Proteasome subunit beta (CTHT_0065060), Chaetomium thermophilum

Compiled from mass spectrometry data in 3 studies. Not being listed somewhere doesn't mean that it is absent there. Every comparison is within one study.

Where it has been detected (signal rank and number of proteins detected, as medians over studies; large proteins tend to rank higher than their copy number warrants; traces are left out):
  cultured cells	rank 380 of 5000 (1 study)
  mycelium	rank 1500 of 3700 (1 study)

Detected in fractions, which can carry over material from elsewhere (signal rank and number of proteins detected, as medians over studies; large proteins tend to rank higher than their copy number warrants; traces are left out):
  cultured cells, high-molecular-weight SEC fractions	rank 350 of 3000 (1 study)